== ACP1 – Low molecular weight phosphotyrosine protein phosphatase in Gallus gallus ==

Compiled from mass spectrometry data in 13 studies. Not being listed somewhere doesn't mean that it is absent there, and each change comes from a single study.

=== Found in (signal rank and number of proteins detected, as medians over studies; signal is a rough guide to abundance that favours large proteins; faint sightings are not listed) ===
* midbrain: rank 150 of 5800 (1 study)
* chondrogenic micromass culture: rank 560 of 5900 (1 study)
* brain: rank 580 of 6300 (1 study)
* breast muscle: rank 280 of 1300 (1 study)
* upper beak epithelium: rank 320 of 1500 (1 study)
* egg tooth: rank 350 of 1400 (1 study)
* DT40 cells: rank 700 of 5100 (2 studies, 660 to 740)
* liver: rank 650 of 3300 (2 studies, 500 to 800)
* DF-1 cells (Gallus gallus with Infectious bursal disease virus): rank 910 of 2900 (1 study)
* DF-1 cells: rank 1200 of 2800 (1 study)
* bursa of Fabricius (Gallus gallus with Reticuloendotheliosis virus): rank 1700 of 5600 (1 study)
* embryonic fibroblasts: rank 1500 of 2300 (1 study)

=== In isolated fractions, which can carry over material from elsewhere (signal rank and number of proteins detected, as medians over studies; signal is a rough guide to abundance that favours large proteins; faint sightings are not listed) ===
* DT40 cells, chromatin: rank 670 of 4200 (1 study)

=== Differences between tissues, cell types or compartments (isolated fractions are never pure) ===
* Gallus gallus embryo cells; migrasomes (collagen) vs cell body: 1.9× lower (n=3)
* Gallus gallus embryo cells; migrasomes (trypsin) vs cell body: 1.8× lower (n=2)